RESDA1 Cadherin EGF LAG seven-pass G-type receptor 3 in Homo sapiens

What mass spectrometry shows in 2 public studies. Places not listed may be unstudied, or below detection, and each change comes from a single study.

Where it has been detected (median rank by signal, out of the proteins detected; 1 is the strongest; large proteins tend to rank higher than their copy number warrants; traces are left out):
- PC-3 cells  rank 4500 of 7500 (1 study)
- GAMG cells  rank 4900 of 7400 (1 study)
- MCF7 cells  rank 5800 of 8300 (1 study)

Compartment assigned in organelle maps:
- plasma membrane  HEK293 cells